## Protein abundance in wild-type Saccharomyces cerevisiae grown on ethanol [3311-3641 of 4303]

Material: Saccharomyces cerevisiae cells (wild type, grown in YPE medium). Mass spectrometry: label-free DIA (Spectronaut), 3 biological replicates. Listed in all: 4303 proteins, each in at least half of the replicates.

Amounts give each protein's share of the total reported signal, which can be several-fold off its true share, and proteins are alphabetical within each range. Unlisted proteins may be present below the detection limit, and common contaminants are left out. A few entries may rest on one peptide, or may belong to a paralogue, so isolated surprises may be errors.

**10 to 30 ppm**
symbol	protein_id
AGE1	Q04412
AVT3	P36062
AZF1	P41696
CBP2	P03874
COQ4	O13525
CTK1	Q03957
CTP1	P38152
CWC2	Q12046
DCI1	Q08558
DCN1	Q12395
DUO1	P53168
EAF1	Q06337
EEB1	Q02891
EMI1	Q04406
ENT4	Q07872
FAR11	P53917
FRE3	Q08905
GEM1	P39722
GIP2	P40036
GLN3	P18494
GTR1	Q00582
GYP1	Q08484
GYP6	P32806
HDA3	Q06623
HIR2	P32480
HOS2	P53096
HXT1	P32465
INP52	P50942
IOC4	Q04213
JIP4	Q03361
LIP5	P32875
LOT6	Q07923
MED1	Q12321
MET8	P15807
MFB1	Q04922
MMT1	Q03218
MNR2	P35724
MSL5	Q12186
MSM1	P22438
MTR2	P34232
MYO1	P08964
NHP10	Q03435
NKP2	Q06162
NRT1	Q08485
NTC20	P38302
NUF2	P33895
NUP42	P49686
OMA1	P36163
PEP12	P32854
PET127	P32606
PEX6	P33760
PFA4	Q12006
PHO90	P39535
PIG2	P40187
PKP1	P40530
POL32	P47110
PRP3	Q03338
PXP2	P47148
RAD10	P06838
RAD51	P25454
RAX1	Q08760
RKM2	Q03942
RLF2	Q12495
RRP40	Q08285
RSC1	P53236
RSM26	P47141
RTS2	P40962
SAK1	P38990
SCY1	P53009
SHG1	P38337
SKN1	P33336
SKO1	Q02100
SMC6	Q12749
SND1	Q04007
SSL2	Q00578
STB1	P42845
SWC4	P53201
TAH1	P25638
TGL3	P40308
THI7	Q05998
THI80	P35202
TIM12	P32830
TYW1	Q08960
UIP3	P39547
VAM3	Q12241
VMS1	Q04311
VPS28	Q02767
VPS33	P20795
YBR287W	P38355
YCT1	Q12235
YKL063C	P35725
YMC2	P38087
YOR385W	Q08909

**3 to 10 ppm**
symbol	protein_id
AAT1	Q01802
ACE2	P21192
ADA2	Q02336
AEP1	P32493
AFT1	P22149
AGA2	P32781
AME1	P38313
APQ12	P40532
ARG8	P18544
ARK1	P53974
ARP6	Q12509
ART10	P18634
ATG1	P53104
ATG26	Q06321
BAP3	P41815
BCK1	Q01389
BEM3	P32873
BEM4	P39011
BER1	Q06688
BET1	P22804
BIG1	P38813
BIM1	P40013
BLI1	P35727
BUD17	P53727
BUL2	Q03758
BUR2	Q05949
BYE1	P36106
CCL1	P37366
CCM1	P48237
CDC16	P09798
CFT1	Q06632
CGR1	P53188
CHS3	P29465
CNM67	P53865
COG1	P53079
COX23	P38824
CPR2	P23285
CRT10	Q08226
CSM1	P25651
CUE4	Q04201
CUS2	P53830
CWC21	Q03375
CWC27	Q02770
CYC2	P38909
DCC1	P25559
DCD1	P06773
DCR2	Q05924
DGA1	Q08650
DHR2	P36009
DIB1	Q06819
DIE2	P50076
DOT1	Q04089
DSC3	Q12015
DSN1	P40568
DSS1	P39112
DUS1	P53759
ECM15	P35195
ECM2	P38241
ECM25	P32525
EFM3	P47163
ELC1	Q03071
ELM1	P32801
ERG7	P38604
ERP5	P38819
FAB1	P34756
FCY2	P17064
FUN26	P31381
FYV10	P40492
GCG1	P32656
GEF1	P37020
GEP4	P38812
GFD1	Q04839
GPI10	P30777
GPI8	P49018
HER2	Q03557
HIT1	P46973
HSL1	P34244
HSV2	P50079
IBA57	P47158
IFM1	P25038
IPI1	P38803
IRA2	P19158
ISM1	P48526
JEM1	P40358
KCC4	P25389
KEX2	P13134
KIC1	P38692
KTR6	P54070
LAS21	P40367
LEE1	Q02799
LRE1	P25579
LSM8	P47093
LTO1	P53846
LYP1	P32487
MAG2	Q06436
MAK32	P23060
MCD1	Q12158
MED2	Q12124
MET4	P32389
MKT1	P40850
MOT3	P54785
MRPL44	P19956
MTO1	P53070
MUD2	P36084
NGL2	Q03264
NHA1	Q99271
NIT2	P47016
NOP19	P53317
NPR3	P38742
NRK1	P53915
ORC4	P54791
ORT1	Q12375
OSW7	P43611
PDR12	Q02785
PDR15	Q04182
PEX12	Q04370
PEX13	P80667
PKP2	P53170
PLP1	Q04004
PMT7	Q06644
POC4	Q12245
PRI2	P20457
PRP38	Q00723
PRP39	P39682
PRP40	P33203
PRP6	P19735
PSK2	Q08217
PSR1	Q07800
PTC6	P25646
PTK1	P36002
PTP3	P40048
QDR2	P40474
RAD3	P06839
RAD52	P06778
RAD7	P06779
RCN1	P36054
RDH54	P38086
RDS2	P19541
RGP1	P16664
RHO2	P06781
RMD8	P43620
RMR1	P53060
RNH202	Q05635
RPC31	P17890
RPH1	P39956
RQT4	P36119
RTG1	P32607
SAC3	P46674
SAP1	P39955
SAP30	P38429
SAY1	P53324
SBE22	P38814
SCD5	P34758
SCP1	Q08873
SDH6	Q3E785
SEC20	P28791
SEF1	P34228
SGF29	P25554
SGF73	P53165
SHE9	Q04172
SHO1	P40073
SIR3	P06701
SKI7	Q08491
SLD5	Q03406
SLM2	P53955
SMC2	P38989
SMF1	P38925
SNO1	Q03144
SNU56	Q03782
SOK2	P53438
SOV1	Q04748
SPC29	P33419
SPG1	P50088
SRL2	Q12020
SSU72	P53538
STL1	P39932
STR2	P47164
STU1	P38198
SWI4	P25302
SYC1	Q08553
TAD1	P53065
TAF11	Q04226
TAF3	Q12297
TAF7	Q05021
TAH18	Q12181
TDA9	Q04545
TFB2	Q02939
THP3	Q12049
TPK3	P05986
TPO1	Q07824
TPO5	P36029
TRM11	Q12463
TRS20	P38334
TRS85	P46944
UBP16	Q02863
UBP5	P39944
UME6	P39001
VHC1	P38329
VHS2	P40463
VHT1	P53241
VID28	P40547
VPS17	P32913
VPS38	Q05919
VPS51	P36116
VSB1	P53273
VTS1	Q08831
YAP3	P38749
YBL028C	P38202
YBL059W	P34224
YBR137W	P38276
YBR242W	P38331
YDL073W	Q07454
YDR239C	Q03780
YDR541C	Q03049
YEL043W	P32618
YER137C	P40083
YHC1	Q05900
YJL133C-A	Q3E7A3
YJR085C	P47131
YKL075C	P36083
YKU70	P32807
YKU80	Q04437
YLF2	P38746
YLR001C	Q07895
YLR326W	Q06170
YMD8	Q03697
YML096W	Q04489
YMR102C	Q03177
YMR155W	Q03795
YMR262W	P38430
YMR295C	Q03559
YNR040W	P53736
YOR022C	Q12204
YPL113C	Q02961
YPR063C	Q12160
YPT11	P48559
YPT53	P36019
ZDS1	P50111